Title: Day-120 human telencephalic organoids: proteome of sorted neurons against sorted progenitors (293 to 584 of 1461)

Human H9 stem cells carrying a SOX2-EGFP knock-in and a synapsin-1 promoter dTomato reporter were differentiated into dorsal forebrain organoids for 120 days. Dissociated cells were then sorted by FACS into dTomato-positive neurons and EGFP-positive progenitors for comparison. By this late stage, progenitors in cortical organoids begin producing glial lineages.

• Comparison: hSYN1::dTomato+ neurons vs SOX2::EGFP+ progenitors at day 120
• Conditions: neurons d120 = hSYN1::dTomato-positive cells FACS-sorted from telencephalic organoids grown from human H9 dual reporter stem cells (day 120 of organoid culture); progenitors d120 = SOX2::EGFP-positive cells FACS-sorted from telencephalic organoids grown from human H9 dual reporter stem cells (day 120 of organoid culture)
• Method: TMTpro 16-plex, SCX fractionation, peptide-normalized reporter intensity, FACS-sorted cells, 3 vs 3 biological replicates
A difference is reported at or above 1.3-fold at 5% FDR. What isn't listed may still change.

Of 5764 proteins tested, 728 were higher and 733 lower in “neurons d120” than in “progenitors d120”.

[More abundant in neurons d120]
Gene	Name	Fold	Replicates agreeing
TSC22D1	TSC22 domain family protein 1	1.9x	3/3
TRIO	Triple functional domain protein	1.9x	3/3
CYCS	Cytochrome c	1.9x	3/3
MYT1L	Myelin transcription factor 1-like protein	1.9x	3/3
PRDX1	Peroxiredoxin-1	1.9x	3/3
CRMP1	Dihydropyrimidinase-related protein 1	1.9x	3/3
AHNAK	Neuroblast differentiation-associated protein AHNAK	1.9x	3/3
CELF3	CUGBP Elav-like family member 3	1.9x	3/3
GLS	Glutaminase kidney isoform, mitochondrial	1.8x	3/3
VSTM2L	V-set and transmembrane domain-containing protein 2-like protein	1.8x	3/3
RCAN1	Calcipressin-1	1.8x	3/3
PRMT2	Protein arginine N-methyltransferase 2	1.8x	3/3
PPP3CB	Serine/threonine-protein phosphatase 2B catalytic subunit beta isoform	1.8x	3/3
RTN3	Reticulon-3	1.8x	3/3
ATL1	Atlastin-1	1.8x	3/3
PAK5	Serine/threonine-protein kinase PAK 5	1.8x	3/3
NLN	Neurolysin, mitochondrial	1.8x	3/3
PHYHIP	Phytanoyl-CoA hydroxylase-interacting protein	1.8x	3/3
DYNC1I1	Cytoplasmic dynein 1 intermediate chain 1	1.8x	3/3
NHSL1	NHS-like protein 1	1.8x	3/3
GRPEL2	GrpE protein homolog 2, mitochondrial	1.8x	3/3
MICAL3	[F-actin]-monooxygenase MICAL3	1.8x	3/3
GET1	Guided entry of tail-anchored proteins factor 1	1.8x	3/3
PLA2G15	Lysosomal phospholipase A and acyltransferase	1.8x	3/3
ZNF703	Zinc finger protein 703	1.8x	3/3
SH3PXD2A	SH3 and PX domain-containing protein 2A	1.8x	3/3
PRRT2	Proline-rich transmembrane protein 2	1.8x	3/3
TMSB10	Thymosin beta-10	1.8x	3/3
IRGQ	Immunity-related GTPase family Q protein	1.8x	3/3
SLC25A22	Mitochondrial glutamate carrier 1	1.8x	3/3
LETMD1	LETM1 domain-containing protein 1	1.8x	3/3
PPFIA2	Liprin-alpha-2	1.8x	3/3
BASP1	Brain acid soluble protein 1	1.8x	3/3
CMAS	N-acylneuraminate cytidylyltransferase	1.8x	3/3
DERL1	Derlin-1	1.8x	3/3
LETM1	Mitochondrial proton/calcium exchanger protein	1.8x	3/3
VDAC2	Non-selective voltage-gated ion channel VDAC2	1.8x	3/3
C2CD2L	Phospholipid transfer protein C2CD2L	1.8x	3/3
NBEA	Neurobeachin	1.8x	3/3
HMGA1	High mobility group protein HMG-I/HMG-Y	1.8x	3/3
NCS1	Neuronal calcium sensor 1	1.8x	3/3
GABBR1	Gamma-aminobutyric acid type B receptor subunit 1	1.8x	3/3
DOCK4	Dedicator of cytokinesis protein 4	1.8x	3/3
PCP4	Calmodulin regulator protein PCP4	1.8x	3/3
CDKN1B	Cyclin-dependent kinase inhibitor 1B	1.7x	3/3
MARK1	Serine/threonine-protein kinase MARK1	1.7x	3/3
GOT2	Aspartate aminotransferase, mitochondrial	1.7x	3/3
STOM	Stomatin	1.7x	3/3
TOMM40L	Mitochondrial import receptor subunit TOM40B	1.7x	3/3
FMNL2	Formin-like protein 2	1.7x	3/3
ZFYVE9	Zinc finger FYVE domain-containing protein 9	1.7x	3/3
SAT2	Thialysine N-epsilon-acetyltransferase	1.7x	3/3
TSTD1	Thiosulfate:glutathione sulfurtransferase	1.7x	3/3
SH3RF3	E3 ubiquitin-protein ligase SH3RF3	1.7x	3/3
JPT1	Jupiter microtubule associated homolog 1	1.7x	3/3
LSM14B	Protein LSM14 homolog B	1.7x	3/3
TMSB4X	Thymosin beta-4	1.7x	3/3
ASAH1	Acid ceramidase	1.7x	3/3
PDXP	Chronophin	1.7x	3/3
ENO2	Gamma-enolase	1.7x	3/3
AMER2	APC membrane recruitment protein 2	1.7x	3/3
YWHAZ	14-3-3 protein zeta/delta	1.7x	3/3
GSK3A	Glycogen synthase kinase-3 alpha	1.7x	3/3
GDAP1	Ganglioside-induced differentiation-associated protein 1	1.7x	3/3
PLBD2	Putative phospholipase B-like 2	1.7x	3/3
KIAA0930	Uncharacterized protein KIAA0930	1.7x	3/3
COA7	Cytochrome c oxidase assembly factor 7	1.7x	3/3
TRAF3	TNF receptor-associated factor 3	1.7x	3/3
ALDH2	Aldehyde dehydrogenase, mitochondrial	1.7x	3/3
RNF121	E3 ubiquitin ligase RNF121	1.7x	3/3
GDAP1L1	Ganglioside-induced differentiation-associated protein 1-like 1	1.7x	3/3
SORBS2	Sorbin and SH3 domain-containing protein 2	1.7x	3/3
RRAGB	Ras-related GTP-binding protein B	1.7x	3/3
MTCL3	Microtubule cross-linking factor 3	1.7x	3/3
GRIA1	Glutamate receptor 1	1.7x	3/3
ADRA2A	Alpha-2A adrenergic receptor	1.7x	3/3
JMJD6	Bifunctional arginine demethylase and lysyl-hydroxylase JMJD6	1.7x	3/3
ZNF512	Zinc finger protein 512	1.7x	3/3
PPP2R5B	Serine/threonine-protein phosphatase 2A 56 kDa regulatory subunit beta isoform	1.7x	3/3
PRUNE1	Exopolyphosphatase PRUNE1	1.7x	3/3
INA	Alpha-internexin	1.7x	3/3
STRBP	Spermatid perinuclear RNA-binding protein	1.7x	3/3
ANO8	Anoctamin-8	1.7x	3/3
TMEM63B	Mechanosensitive cation channel TMEM63B	1.7x	3/3
HDHD3	Haloacid dehalogenase-like hydrolase domain-containing protein 3	1.7x	3/3
TIMM9	Mitochondrial import inner membrane translocase subunit Tim9	1.7x	3/3
PTBP2	Polypyrimidine tract-binding protein 2	1.7x	3/3
SHC3	SHC-transforming protein 3	1.7x	3/3
FUCA1	Tissue alpha-L-fucosidase	1.6x	3/3
NFASC	Neurofascin	1.6x	3/3
PAFAH1B3	Platelet-activating factor acetylhydrolase IB subunit alpha1	1.6x	3/3
PRDX5	Peroxiredoxin-5, mitochondrial	1.6x	3/3
ATP9A	Probable phospholipid-transporting ATPase IIA	1.6x	3/3
DLGAP1	Disks large-associated protein 1	1.6x	3/3
TCF4	Transcription factor 4	1.6x	3/3
CTTNBP2	Cortactin-binding protein 2	1.6x	3/3
NDUFAF3	NADH dehydrogenase [ubiquinone] 1 alpha subcomplex assembly factor 3	1.6x	3/3
JUN	Transcription factor Jun	1.6x	3/3
GDI1	Rab GDP dissociation inhibitor alpha	1.6x	3/3
L1CAM	Neural cell adhesion molecule L1	1.6x	3/3
LGALSL	Galectin-related protein	1.6x	3/3
TEX2	Testis-expressed protein 2	1.6x	3/3
WDR47	WD repeat-containing protein 47	1.6x	3/3
PIP4K2B	Phosphatidylinositol 5-phosphate 4-kinase type-2 beta	1.6x	3/3
CORO2B	Coronin-2B	1.6x	3/3
TACC2	Transforming acidic coiled-coil-containing protein 2	1.6x	3/3
KALRN	Kalirin	1.6x	3/3
FAM162A	Protein FAM162A	1.6x	3/3
PIP4K2C	Phosphatidylinositol 5-phosphate 4-kinase type-2 gamma	1.6x	3/3
FAHD1	Oxaloacetate tautomerase FAHD1, mitochondrial	1.6x	3/3
H1-0	Histone H1.0	1.6x	3/3
NIPSNAP3A	Protein NipSnap homolog 3A	1.6x	3/3
ARL8A	ADP-ribosylation factor-like protein 8A	1.6x	3/3
ARMCX1	Armadillo repeat-containing X-linked protein 1	1.6x	3/3
PITHD1	PITH domain-containing protein 1	1.6x	3/3
CBX8	Chromobox protein homolog 8	1.6x	3/3
EVL	Ena/VASP-like protein	1.6x	3/3
RAB3D	Ras-related protein Rab-3D	1.6x	3/3
TIMM10	Mitochondrial import inner membrane translocase subunit Tim10	1.6x	3/3
DNM3	Dynamin-3	1.6x	3/3
CLCN6	H(+)/Cl(-) exchange transporter 6	1.6x	3/3
NUDT3	Diphosphoinositol polyphosphate phosphohydrolase 1	1.6x	3/3
GNG2	Guanine nucleotide-binding protein G(I)/G(S)/G(O) subunit gamma-2	1.6x	3/3
GM2A	Ganglioside GM2 activator	1.6x	3/3
PREP	Prolyl endopeptidase	1.6x	3/3
ACOT7	Cytosolic acyl coenzyme A thioester hydrolase	1.6x	3/3
HECTD4	Probable E3 ubiquitin-protein ligase HECTD4	1.6x	3/3
C1QBP	Complement component 1 Q subcomponent-binding protein, mitochondrial	1.6x	3/3
FBXL19	F-box/LRR-repeat protein 19	1.6x	3/3
ITFG1	T-cell immunomodulatory protein	1.6x	3/3
FASTKD5	FAST kinase domain-containing protein 5, mitochondrial	1.6x	3/3
CLVS1	Clavesin-1	1.6x	3/3
RPP25	Ribonuclease P protein subunit p25	1.6x	3/3
AUTS2	Autism susceptibility gene 2 protein	1.6x	3/3
SEPTIN3	Neuronal-specific septin-3	1.6x	3/3
THRA	Thyroid hormone receptor alpha	1.6x	3/3
PLD3	5'-3' exonuclease PLD3	1.6x	3/3
ZHX1	Zinc fingers and homeoboxes protein 1	1.6x	3/3
KIF21B	Kinesin-like protein KIF21B	1.6x	3/3
ARL6IP5	PRA1 family protein 3	1.6x	3/3
KLC1	Kinesin light chain 1	1.6x	3/3
MAP2	Microtubule-associated protein 2	1.6x	3/3
BZW2	eIF5-mimic protein 1	1.6x	3/3
WASF1	Actin-binding protein WASF1	1.6x	3/3
ACAT1	Acetyl-CoA acetyltransferase, mitochondrial	1.6x	3/3
RAB33B	Ras-related protein Rab-33B	1.6x	3/3

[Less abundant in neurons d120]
Symbol	Protein	Fold	Replicates agreeing
B3GLCT	Beta-1,3-glucosyltransferase	2.1x	3/3
CIT	Citron Rho-interacting kinase	2.1x	3/3
SHMT1	Serine hydroxymethyltransferase, cytosolic	2.1x	3/3
DSN1	Kinetochore-associated protein DSN1 homolog	2.1x	3/3
LRATD2	Protein LRATD2	2.1x	3/3
VAT1L	Synaptic vesicle membrane protein VAT-1 homolog-like	2.1x	3/3
TMT1A	Thiol S-methyltransferase TMT1A	2.1x	3/3
ANP32E	Acidic leucine-rich nuclear phosphoprotein 32 family member E	2.1x	3/3
TJP1	Tight junction protein 1	2x	3/3
POLE	DNA polymerase epsilon catalytic subunit A	2x	3/3
UBE2S	Ubiquitin-conjugating enzyme E2 S	2x	3/3
SNX5	Sorting nexin-5	2x	3/3
HAUS8	HAUS augmin-like complex subunit 8	2x	3/3
SOAT1	Sterol O-acyltransferase 1	2x	3/3
SEZ6L	Seizure 6-like protein	2x	3/3
IQGAP1	Ras GTPase-activating-like protein IQGAP1	2x	3/3
SALL2	Sal-like protein 2	2x	3/3
MYO9B	Unconventional myosin-IXb	2x	3/3
HMG20B	SWI/SNF-related matrix-associated actin-dependent regulator of chromatin subfamily E member 1-related	2x	3/3
MOXD1	DBH-like monooxygenase protein 1	2x	3/3
NOTCH1	Neurogenic locus notch homolog protein 1	2x	3/3
ARHGAP12	Rho GTPase-activating protein 12	2x	3/3
CALD1	Caldesmon	2x	3/3
PLXNC1	Plexin-C1	2x	3/3
MAP3K20	Mitogen-activated protein kinase kinase kinase 20	2x	3/3
RNASEH2A	Ribonuclease H2 subunit A	2x	3/3
ERI1	3'-5' exoribonuclease 1	2x	3/3
PROX1	Prospero homeobox protein 1	2x	3/3
SCGN	Secretagogin	2x	3/3
ABAT	4-aminobutyrate aminotransferase, mitochondrial	2x	3/3
TLN1	Talin-1	2x	3/3
WASF2	Actin-binding protein WASF2	2x	3/3
PHKA1	Phosphorylase b kinase regulatory subunit alpha, skeletal muscle isoform	2x	3/3
LIMD1	LIM domain-containing protein 1	1.9x	3/3
ITGB8	Integrin beta-8	1.9x	3/3
ELP4	Elongator complex protein 4	1.9x	3/3
EFHD1	EF-hand domain-containing protein D1	1.9x	3/3
ADAM9	Disintegrin and metalloproteinase domain-containing protein 9	1.9x	3/3
FEN1	Flap endonuclease 1	1.9x	3/3
SEPTIN2	Septin-2	1.9x	3/3
PON2	Serum paraoxonase/arylesterase 2	1.9x	3/3
SRI	Sorcin	1.9x	3/3
CIP2A	Protein CIP2A	1.9x	3/3
PTBP1	Polypyrimidine tract-binding protein 1	1.9x	3/3
SEPTIN9	Septin-9	1.9x	3/3
HSDL2	Hydroxysteroid dehydrogenase-like protein 2	1.9x	3/3
PYGL	Glycogen phosphorylase, liver form	1.9x	3/3
DNAJC9	DnaJ homolog subfamily C member 9	1.9x	3/3
CTNNA1	Catenin alpha-1	1.9x	3/3
SYNM	Synemin	1.9x	3/3
UBE2T	Ubiquitin-conjugating enzyme E2 T	1.9x	3/3
RFC4	Replication factor C subunit 4	1.8x	3/3
CLGN	Calmegin	1.8x	3/3
CHRAC1	Chromatin accessibility complex protein 1	1.8x	3/3
HAUS6	HAUS augmin-like complex subunit 6	1.8x	3/3
RFC2	Replication factor C subunit 2	1.8x	3/3
CENPL	Centromere protein L	1.8x	3/3
TRIP6	Thyroid receptor-interacting protein 6	1.8x	3/3
TBC1D1	TBC1 domain family member 1	1.8x	3/3
RAB13	Ras-related protein Rab-13	1.8x	3/3
POLE3	DNA polymerase epsilon subunit 3	1.8x	3/3
MAT2A	S-adenosylmethionine synthase isoform type-2	1.8x	3/3
WDR76	WD repeat-containing protein 76	1.8x	3/3
SMARCC1	SWI/SNF complex subunit SMARCC1	1.8x	3/3
INPPL1	Phosphatidylinositol 3,4,5-trisphosphate 5-phosphatase 2	1.8x	3/3
BAZ1A	Bromodomain adjacent to zinc finger domain protein 1A	1.8x	3/3
HAUS5	HAUS augmin-like complex subunit 5	1.8x	3/3
PMF1	Polyamine-modulated factor 1	1.8x	3/3
NFATC2IP	NFATC2-interacting protein	1.8x	3/3
ETV6	Transcription factor ETV6	1.8x	3/3
PSAT1	Phosphoserine aminotransferase	1.8x	3/3
PXMP2	Peroxisomal membrane protein 2	1.8x	3/3
TUBB6	Tubulin beta-6 chain	1.8x	3/3
SCAF11	Protein SCAF11	1.8x	3/3
TOPBP1	DNA topoisomerase 2-binding protein 1	1.8x	3/3
NFIA	Nuclear factor 1 A-type	1.8x	3/3
HMGB2	High mobility group protein B2	1.8x	3/3
NASP	Nuclear autoantigenic sperm protein	1.8x	3/3
TST	Thiosulfate sulfurtransferase	1.8x	3/3
RFC1	Replication factor C subunit 1	1.8x	3/3
LACTB2	Endoribonuclease LACTB2	1.8x	3/3
SSNA1	Microtubule nucleation factor SSNA1	1.8x	3/3
RBBP7	Histone-binding protein RBBP7	1.8x	3/3
UBR7	Putative E3 ubiquitin-protein ligase UBR7	1.8x	3/3
GULP1	PTB domain-containing engulfment adapter protein 1	1.8x	3/3
STXBP6	Syntaxin-binding protein 6	1.8x	3/3
PKN2	Serine/threonine-protein kinase N2	1.8x	3/3
TJP2	Tight junction protein 2	1.8x	3/3
MYO1B	Unconventional myosin-Ib	1.8x	3/3
CA14	Carbonic anhydrase 14	1.8x	3/3
STAT3	Signal transducer and activator of transcription 3	1.8x	3/3
HDAC1	Histone deacetylase 1	1.8x	3/3
RP2	Protein XRP2	1.8x	3/3
MTARC2	Mitochondrial amidoxime reducing component 2	1.8x	3/3
JAM2	Junctional adhesion molecule B	1.8x	3/3
DACH1	Dachshund homolog 1	1.8x	3/3
ERBB2	Receptor tyrosine-protein kinase erbB-2	1.7x	3/3
ERBIN	Erbin	1.7x	3/3
BDH2	Dehydrogenase/reductase SDR family member 6	1.7x	3/3
CPLX2	Complexin-2	1.7x	3/3
ZNF521	Zinc finger protein 521	1.7x	3/3
HAUS1	HAUS augmin-like complex subunit 1	1.7x	3/3
VRK3	Serine/threonine-protein kinase VRK3	1.7x	3/3
ARHGAP5	Rho GTPase-activating protein 5	1.7x	3/3
SP2	Transcription factor Sp2	1.7x	3/3
JPT2	Jupiter microtubule associated homolog 2	1.7x	3/3
GCA	Grancalcin	1.7x	3/3
CALB2	Calretinin	1.7x	3/3
CNBP	CCHC-type zinc finger nucleic acid binding protein	1.7x	3/3
YTHDC2	3'-5' RNA helicase YTHDC2	1.7x	3/3
ATL3	Atlastin-3	1.7x	3/3
RCN1	Reticulocalbin-1	1.7x	3/3
EPHB2	Ephrin type-B receptor 2	1.7x	3/3
PLS3	Plastin-3	1.7x	3/3
GBE1	1,4-alpha-glucan-branching enzyme	1.7x	3/3
DENND4C	DENN domain-containing protein 4C	1.7x	3/3
ATP1A2	Sodium/potassium-transporting ATPase subunit alpha-2	1.7x	3/3
NEMP1	Nuclear envelope integral membrane protein 1	1.7x	3/3
BBS1	BBSome complex member BBS1	1.7x	3/3
PACSIN3	Protein kinase C and casein kinase substrate in neurons protein 3	1.7x	3/3
ING5	Inhibitor of growth protein 5	1.7x	3/3
PALS1	Protein PALS1	1.7x	3/3
GYG1	Glycogenin-1	1.7x	3/3
NHERF1	Na(+)/H(+) exchange regulatory cofactor NHE-RF1	1.7x	3/3
GLCCI1	Glucocorticoid-induced transcript 1 protein	1.7x	3/3
MCMBP	Mini-chromosome maintenance complex-binding protein	1.7x	3/3
CDKAL1	Threonylcarbamoyladenosine tRNA methylthiotransferase	1.7x	3/3
DCLK2	Serine/threonine-protein kinase DCLK2	1.7x	3/3
SLC2A1	Solute carrier family 2, facilitated glucose transporter member 1	1.7x	3/3
GXYLT1	Glucoside xylosyltransferase 1	1.7x	3/3
ATM	Serine-protein kinase ATM	1.7x	3/3
TRIM25	E3 ubiquitin/ISG15 ligase TRIM25	1.7x	3/3
RFC3	Replication factor C subunit 3	1.7x	3/3
ACSS1	Acetyl-coenzyme A synthetase 2-like, mitochondrial	1.7x	3/3
DOCK1	Dedicator of cytokinesis protein 1	1.7x	3/3
TUBG1	Tubulin gamma-1 chain	1.7x	3/3
PDLIM3	PDZ and LIM domain protein 3	1.7x	3/3
RDX	Radixin	1.7x	3/3
CHTF18	Chromosome transmission fidelity protein 18 homolog	1.7x	3/3
PIR	Pirin	1.7x	3/3
CARMIL1	F-actin-uncapping protein LRRC16A	1.7x	3/3
STON1	Stonin-1	1.7x	3/3
REPIN1	DNA-binding protein REPIN1	1.7x	3/3
IQGAP2	Ras GTPase-activating-like protein IQGAP2	1.7x	3/3
SERF2	Small EDRK-rich factor 2	1.7x	3/3
CHD1L	Chromodomain-helicase-DNA-binding protein 1-like	1.7x	3/3